Rattus norvegicus Na(+)/H(+) exchange regulatory cofactor NHE-RF2 (Nherf2)

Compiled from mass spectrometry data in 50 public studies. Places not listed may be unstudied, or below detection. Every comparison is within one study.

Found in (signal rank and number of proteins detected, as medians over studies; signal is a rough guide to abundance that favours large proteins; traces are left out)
  glomerulus — no. 84 of 6200 (1 study)
  submandibular gland — no. 330 of 4700 (1 study)
  lung — no. 360 of 5100 (3 studies, 290 to 720)
  kidney tubules — no. 570 of 5900 (1 study)
  kidney — no. 850 of 4000 (6 studies, 590 to 1100)
  heart — no. 1000 of 4100 (8 studies, middle half 770 to 1200)
  urine — no. 720 of 1900 (1 study)
  heart left ventricle — no. 1100 of 3400 (3 studies, 960 to 1400)
  heart ventricle — no. 930 of 2100 (1 study)
  trigeminal ganglion — no. 1400 of 4800 (1 study)
  cerebellar white matter — no. 1400 of 4900 (1 study)
  spinal cord — no. 1600 of 6200 (3 studies, 1200 to 3300)
  cerebellum molecular layer — no. 1600 of 5100 (1 study)
  spleen — no. 1300 of 2600 (1 study)
  liver — no. 1500 of 3500 (8 studies, middle half 1200 to 1800)
  brain — no. 1800 of 3900 (3 studies, 1800 to 2600)
  atrial cardiomyocytes — no. 1900 of 4400 (1 study)
  hippocampus — no. 2200 of 5600 (5 studies, 2100 to 3700)
  cardiac fibroblasts — no. 1600 of 2800 (1 study)
  primitive heart tube — no. 2800 of 7100 (1 study)
  lateral septum — no. 2100 of 3800 (1 study)
  cardiomyocytes — no. 2100 of 4000 (1 study)
  heart primordium — no. 2900 of 7200 (1 study)
  skeletal muscle — no. 2000 of 3400 (1 study)
  frontal cortex — no. 3000 of 5800 (2 studies, 2000 to 3900)
  nucleus accumbens — no. 3100 of 5900 (2 studies, 2900 to 3300)
  medial amygdala — no. 2900 of 4500 (1 study)
  cultured neuronal cells — no. 3400 of 6300 (1 study)
  medial prefrontal cortex — no. 2900 of 4500 (1 study)
  cortical neurons — no. 3100 of 4700 (1 study)
  bone marrow mesenchymal stromal cells — no. 4300 of 7300 (1 study)
  INS-1E cells — no. 5700 of 10000 (1 study)

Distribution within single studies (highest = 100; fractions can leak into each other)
  lung 100, heart 35, kidney 35, liver 15, down to testis 2
  lung 100, kidney 30, skeletal muscle 8, testis 2

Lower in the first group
  angiotumoroids of primary rat breast tumor cells co-cultured with adipose-derived microvascular fragments in low-attachment culture vs spheroids of rat adipose-derived microvascular fragments grown in low-attachment culture | angiotumoroid (tumor cells plus microvascular fragments) vs microvascular fragment spheroid | quantified only in MVF spheroid (n=4)

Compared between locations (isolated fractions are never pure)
  Rattus norvegicus | cardiac fibroblasts vs cardiomyocytes | 2.8x higher (n=3)
  Rattus norvegicus INS-1E cells | nucleus vs total lysate | 1.9x higher (n=3)
  Rattus norvegicus | kidney vs lung | 2.6x lower (n=8, technical repeats)
  Rattus norvegicus | kidney vs liver | 2.8x higher (n=3)
  Rattus norvegicus | tubules vs glomeruli, after ex vivo perifusion | 5.8x lower (n=3)
  Rattus norvegicus | liver vs brain | 2x higher (n=8, technical repeats)
  Rattus norvegicus | lung vs kidney | 3.1x higher (n=4)
  Rattus norvegicus | skeletal muscle vs heart | 3.2x lower (n=8, technical repeats)
  Rattus norvegicus | leg muscle vs kidney | 3.1x lower (n=4)
  Rattus norvegicus | testis vs kidney | 12x lower (n=4)